Pdk2 – [Pyruvate dehydrogenase (acetyl-transferring)] kinase isozyme 2, mitochondrial, Rattus norvegicus

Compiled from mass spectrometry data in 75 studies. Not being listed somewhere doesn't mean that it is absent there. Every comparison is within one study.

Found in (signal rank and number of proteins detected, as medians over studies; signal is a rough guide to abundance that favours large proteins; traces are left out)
* left ventricle	#320 of 5400 (1 study)
* right atrium	#440 of 5700 (1 study)
* left atrium	#440 of 5600 (1 study)
* right ventricle	#340 of 3200 (2 studies, 320 to 360)
* kidney tubules	#470 of 5900 (1 study)
* atrial cardiomyocytes	#460 of 4400 (1 study)
* heart left ventricle	#510 of 3300 (5 studies, 360 to 600)
* heart	#410 of 2100 (14 studies, middle half 380 to 490)
* heart ventricle	#430 of 2100 (1 study)
* muscle	#450 of 1400 (1 study)
* glomerulus	#1000 of 6200 (1 study)
* kidney	#860 of 4000 (6 studies, 610 to 1700)
* medial prefrontal cortex	#1100 of 4500 (1 study)
* cerebellum molecular layer	#1200 of 5100 (1 study)
* hippocampus	#1200 of 4600 (8 studies, middle half 1000 to 1400)
* cardiomyocytes	#1100 of 4000 (3 studies, 750 to 1700)
* nucleus accumbens	#1400 of 5900 (2 studies, 1200 to 1600)
* medial amygdala	#1200 of 4500 (1 study)
* lateral septum	#1200 of 3800 (1 study)
* brain	#1000 of 2800 (7 studies, 820 to 1300)
* neocortex	#1200 of 3300 (1 study)
* plantaris muscle	#720 of 1100 (1 study)
* cerebral cortex	#1400 of 3900 (1 study)
* cerebellar white matter	#1600 of 4900 (1 study)
* spinal cord	#1700 of 5500 (4 studies, 1300 to 2200)
* skeletal muscle	#1300 of 2600 (2 studies, 610 to 1900)
* frontal cortex	#1900 of 5800 (2 studies, 1300 to 2500)
* spinal dorsal horn	#1100 of 1700 (1 study)
* liver	#1500 of 3400 (11 studies, middle half 1300 to 1600)
* submandibular gland	#1900 of 4700 (1 study)
* cultured neuronal cells	#2800 of 6300 (1 study)
* R28 cells	#2500 of 4200 (1 study)
* lung	#3400 of 7600 (2 studies, 2800 to 4000)
* neurointermediate lobe of pituitary	#3800 of 7400 (2 studies, 2900 to 4700)
* NR8383 cells	#3500 of 6000 (1 study)
* INS-1E cells	#6100 of 10000 (1 study)

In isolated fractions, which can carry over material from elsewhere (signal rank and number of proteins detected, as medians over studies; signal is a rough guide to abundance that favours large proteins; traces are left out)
* hippocampus, synaptosomes	#550 of 2100 (1 study)
* right ventricle, mitochondria	#620 of 2500 (1 study)

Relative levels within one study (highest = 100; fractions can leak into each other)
* heart 100, skeletal muscle 44, brain 39, kidney 34, down to testis 3
* lung 100, kidney 98, skeletal muscle 64, testis 10

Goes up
* membrane-enriched fraction of rat L6 myoblast cell line differentiated into myotubes; 3 days of differentiation vs undifferentiated myoblasts: 1.5x (n=3)
* membrane-enriched fraction of rat L6 myoblast cell line differentiated into myotubes; 7-day myotubes vs undifferentiated myoblasts: 2.4x (n=3)

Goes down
* rat INS-1E insulinoma cells; thapsigargin 200 nM (24 h) vs untreated: 1.5x (n=2)
* liver of adult female Wistar rats; pregnancy (day 18 of gestation) vs non-pregnant: 1.8x (n=7)
* neonatal rat ventricular myocytes in culture; Tbx18 transduction vs GFP transduction: 1.3x (n=5)
* rat alveolar macrophage NR8383 cells; iE-DAP (24 h) vs untreated: 1.5x (n=4)

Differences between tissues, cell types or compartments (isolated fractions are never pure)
* Rattus norvegicus; brain vs liver: 3x higher (n=3)
* Rattus norvegicus INS-1E cells; membrane fraction vs total lysate: 2x higher (n=3)
* Rattus norvegicus; kidney vs lung: 6.7x higher (n=8, technical repeats)
* Rattus norvegicus; kidney vs liver: 2.8x higher (n=3)
* Rattus norvegicus; tubules vs glomeruli, after ex vivo perifusion: 3.7x higher (n=3)
* heart tissue of rats; left atrium vs left ventricle: 1.7x lower (n=3)
* Rattus norvegicus; liver vs brain: 3.1x lower (n=8, technical repeats)
* Rattus norvegicus; skeletal muscle vs liver, both fresh frozen: 6.6x higher (n=4)
* Rattus norvegicus; testis vs kidney: 9x lower (n=4)